# Homo sapiens ICAM5 – Intercellular adhesion molecule 5

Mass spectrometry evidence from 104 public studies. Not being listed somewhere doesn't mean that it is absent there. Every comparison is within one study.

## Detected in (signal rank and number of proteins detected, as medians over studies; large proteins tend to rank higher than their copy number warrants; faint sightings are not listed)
• perirhinal cortex | rank 140 of 4900 (1 study)
• CA1 region of hippocampus | rank 150 of 5300 (1 study)
• hippocampal graft (Homo sapiens with Mus musculus) | rank 380 of 7600 (1 study)
• dentate gyrus | rank 330 of 4900 (1 study)
• hippocampus | rank 310 of 4100 (4 studies, 150 to 410)
• entorhinal cortex | rank 340 of 4800 (1 study)
• premotor cortex | rank 320 of 3700 (1 study)
• motor cortex | rank 330 of 3000 (1 study)
• meninges | rank 310 of 2400 (1 study)
• cerebral cortex | rank 490 of 5500 (5 studies, 440 to 700)
• temporal lobe | rank 440 of 3800 (1 study)
• temporal cortex | rank 550 of 4800 (2 studies, 340 to 760)
• frontal cortex | rank 570 of 3500 (6 studies, 350 to 860)
• amygdala | rank 420 of 1700 (1 study)
• middle temporal gyrus | rank 610 of 3200 (1 study)
• prefrontal cortex | rank 510 of 1600 (3 studies, 500 to 590)
• cerebrospinal fluid | rank 460 of 920 (17 studies, middle half 360 to 520)
• brain | rank 1000 of 4500 (4 studies, 380 to 2000)
• white matter | rank 590 of 1400 (3 studies, 400 to 1100)
• sensorimotor cortex | rank 940 of 3200 (1 study)
• olfactory bulb | rank 1000 of 3000 (2 studies, 870 to 1200)
• occipital cortex | rank 1200 of 3800 (1 study)
• parietal cortex | rank 1300 of 3700 (1 study)
• IMR-90 cells | rank 2500 of 8500 (1 study)
• cancer cell lines | rank 2300 of 7300 (1 study)
• high-grade glioma | rank 2100 of 4600 (1 study)
• D283 Med cells | rank 3500 of 9600 (1 study)
• cortical organoids | rank 3100 of 6100 (1 study)
• fibroblasts (Homo sapiens with Murine respirovirus) | rank 3600 of 7300 (1 study)
• fibroblasts | rank 3600 of 7300 (1 study)
• adrenal gland | rank 3400 of 6300 (1 study)
• 22Rv1 cells | rank 3200 of 5400 (2 studies, 2100 to 4200)
• MEG-01 cells | rank 3900 of 7300 (2 studies, 3400 to 4500)
• MRC-5 cells | rank 3600 of 5900 (1 study)
• iPSC-derived astrocytes (Homo sapiens with JC polyomavirus) | rank 4200 of 7600 (1 study)
• HFFF-TERT fibroblasts (Homo sapiens with Human betaherpesvirus 5) | rank 3800 of 6200 (1 study)
• MRC-5 cells (Homo sapiens with Simian adenovirus Y25 with Severe acute respiratory syndrome coronavirus 2) | rank 3800 of 5900 (1 study)
• prostate cancer cells | rank 4700 of 8400 (2 studies, 3400 to 5900)
• NB1 cells | rank 4300 of 6700 (1 study)
• SW480 cells | rank 5200 of 8800 (2 studies, 5100 to 5200)
• GSC456 glioblastoma stem cells | rank 4700 of 7000 (1 study)
• A375 cells | rank 5800 of 8600 (2 studies, 5400 to 6200)
• KYSE-270 cells | rank 5800 of 8300 (1 study)
• HCT116 cells | rank 6100 of 9000 (1 study)
• T-REx-293 cells | rank 6100 of 8900 (1 study)

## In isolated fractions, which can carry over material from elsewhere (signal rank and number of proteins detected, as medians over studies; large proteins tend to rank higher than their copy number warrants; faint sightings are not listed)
• HF-TERT fibroblasts, cell surface (Homo sapiens with human cytomegalovirus) | rank 97 of 1700 (1 study)
• angular gyrus, sarkosyl-insoluble fraction | rank 210 of 7500 (1 study)
• HFFF-TERT fibroblasts, cell surface | rank 170 of 1900 (2 studies, 160 to 170)
• MDA-MB-231 cells, mitochondria | rank 250 of 2100 (1 study)
• hippocampus, RIPA buffer extract | rank 350 of 4200 (1 study)
• T47D cells, mitochondria | rank 270 of 2100 (1 study)
• cerebral cortex, synaptoneurosomes | rank 440 of 5400 (1 study)
• white matter, extracellular vesicles | rank 350 of 3500 (1 study)
• MIA PaCa-2 cells, culture medium | rank 270 of 1900 (2 studies, 130 to 400)
• angular gyrus, Sarkosyl-soluble fraction | rank 400 of 4000 (1 study)
• cerebrospinal fluid, bead-enriched fraction | rank 190 of 880 (1 study)
• frontal cortex, extracellular matrix | rank 220 of 900 (1 study)
• PANC-1 cells, cell surface | rank 300 of 1400 (1 study)
• L363 cells, cell surface | rank 460 of 3000 (1 study)
• MIA PaCa-2 cells, cell surface | rank 330 of 1300 (1 study)
• ARH-77 cells, cell surface | rank 560 of 2500 (1 study)
• cerebral cortex, microvessels | rank 1000 of 6100 (1 study)
• hippocampus, lysis buffer extract | rank 930 of 4300 (1 study)
• MDA-MB-231 cells, culture medium | rank 800 of 3000 (1 study)
• AMO-1 cells, cell surface | rank 990 of 3400 (1 study)

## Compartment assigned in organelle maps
• plasma membrane | fibroblasts

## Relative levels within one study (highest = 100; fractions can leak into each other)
• HCC1569 cells 100, BT-549 cells 68, HCC70 cells 32, HCC1937 cells 25, down to SK-BR-3 cells 16
• MDA-MB-157 cells 100, CAL-51 cells 83, HCC1143 cells 43, SUM149PT cells 33, down to MCF7 cells 21

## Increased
• gefitinib (48 h) vs untreated, both with control siRNA [human A431 epidermoid carcinoma cells]: 1.4x (n=3)
• gefitinib (48 h) vs untreated, both with BCL6 siRNA [human A431 epidermoid carcinoma cells]: 1.8x (n=3)
• day 120 vs day 0 of differentiation [human cerebral organoids derived from stem cells]: 2x (n=4)
• cortical organoids (IDMA medium) vs undifferentiated iPSCs [10-week cortical organoids differentiated from human induced pluripotent stem cells vs human induced pluripotent stem cells (UCLiOO017-A-1 line)]: quantified only in IDMA organoid (n=3)
• cortical organoids (BrainPhys medium) vs undifferentiated iPSCs [10-week cortical organoids differentiated from human induced pluripotent stem cells vs human induced pluripotent stem cells (UCLiOO017-A-1 line)]: quantified only in BrainPhys organoid (n=3)
• auxin-induced UPF1 depletion (15 h) vs DMSO [human HCT116 cells with auxin-inducible degron-tagged UPF1]: 1.9x (n=5)
• auxin-induced UPF1 depletion (18 h) vs DMSO [human HCT116 cells with auxin-inducible degron-tagged UPF1]: 2.2x (n=5)
• auxin-induced UPF1 depletion (24 h) vs DMSO [human HCT116 cells with auxin-inducible degron-tagged UPF1]: 1.7x (n=4)
• chronic heat stress 39 °C for 4 days vs 37 °C, wild type [human HEK293T cells]: 1.8x (n=3)
• chronic heat stress 39 °C for 1 day vs 37 °C, Hsp90α knockout [human HEK293T cells]: 2.1x (n=3)
• chronic heat stress 39 °C for 4 days vs 37 °C, Hsp90α knockout [human HEK293T cells]: 2.5x (n=3)
• chronic heat stress 39 °C for 1 day vs 37 °C, Hsp90β knockout [human HEK293T cells]: 2.2x (n=3)
• chronic heat stress 39 °C for 4 days vs 37 °C, Hsp90β knockout [human HEK293T cells]: 4x (n=3)
• PHD2 and GSTP1 double knockout vs control [human HT29 colorectal cancer cells]: 2.3x (n=3)
• ATP6V1E1 knockdown vs non-targeting control [lysosomes isolated by Lyso-IP from human K562 CRISPRi cells (total lysosomal extract)]: 1.5x (n=3)
• TGF-β1 vs untreated [conditioned medium of human LX-2 hepatic stellate cell line]: 1.6x (n=4)
• palbociclib (7 days) vs DMSO, in serum-containing medium [human MDA-MB-231 breast cancer cells]: 2.1x (n=2)
• palbociclib (7 days) vs DMSO, serum-free medium for the last 24 h [human MDA-MB-231 breast cancer cells]: 2.1x (n=3)
• β-boswellic acid (50 µM, 48 h) vs untreated [human PC-3 prostate cancer cells]: 2.3x (n=3)
• aging vs control [human WI-38 fibroblast cells]: 2.5x

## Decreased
• PeS-9 (4 µM, 48 h) vs DMSO vehicle [human 22Rv1 prostate cancer cells]: 3.4x (n=3)
• FBL knockdown vs scrambled control, 96 h [cultured human cells]: 1.7x (n=3)
• chronic heat stress 39 °C for 1 day vs 37 °C, wild type [human HEK293T cells]: 1.9x (n=3)
• HCMV lacking UL148 and UL148D vs wild-type HCMV [cell surface of human HF-TERT fibroblasts infected with HCMV for 72 h]: 2.2x (n=2)
• Inflachromene (5 days) vs untreated [proliferative early-passage human IMR90 lung fibroblasts]: 2.2x (n=3)
• CL1-5 cell line vs CL1-0 cell line [membrane proteins from human lung adenocarcinoma cell lines]: quantified only in CL1-0 (n=3)
• semantic dementia vs non-demented controls [laser-microdissected grey matter of temporal cortex from human post-mortem brain]: 2.1x (n=22)
• MVA infection (12 h) vs mock-infected (12 h) [PMA-differentiated human THP-1 macrophages]: 1.7x (n=2)
• MVA infection with cytosine arabinoside (12 h) vs mock-infected (12 h) [PMA-differentiated human THP-1 macrophages]: 1.7x (n=2)
• heat-inactivated MVA (12 h) vs mock-infected (12 h) [PMA-differentiated human THP-1 macrophages]: 1.3x (n=2)

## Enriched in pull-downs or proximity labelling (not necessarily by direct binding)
• anti-PD-L1 proximity biotinylation pull-down vs IgG1 isotype control [streptavidin pull-downs of surface proximity-biotinylated proteins from human BLM melanoma cells]: 4.3x (n=3)
• biotinylated glycoproteins vs non-biotinylated background, TECPR2 mutant cells [cell surface of human 293T cells]: quantified only in MUT surface (n=4)
• ZDHHC20(Y181G) vs wild-type ZDHHC20, both labelled with 18-Bz probe [probe-labelled, click-enriched proteins from human HEK293T cells overexpressing ZDHHC20]: 4.3x (n=4)
• ZDHHC20(Y181G) vs wild-type ZDHHC20, both labelled with 18-Bz probe [probe-labelled, click-enriched proteins from human PANC-1 cells overexpressing ZDHHC20]: 15x (n=4)

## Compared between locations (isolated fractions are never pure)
• isolated cerebral vessels vs bulk cortical tissue [cortical brain tissue of healthy adult humans]: 6.8x lower (n=4)
• extracellular vesicles vs input CSF [Homo sapiens cerebrospinal fluid]: 2.4x lower (n=2, technical repeats)
• large EVs vs small EVs, both from non-demented controls [Homo sapiens prefrontal cortex]: 3.7x higher (n=3, technical repeats)
• white matter vs cortex in control brain [laser-microdissected formalin-fixed post-mortem human brain tissue]: 180x lower (n=3)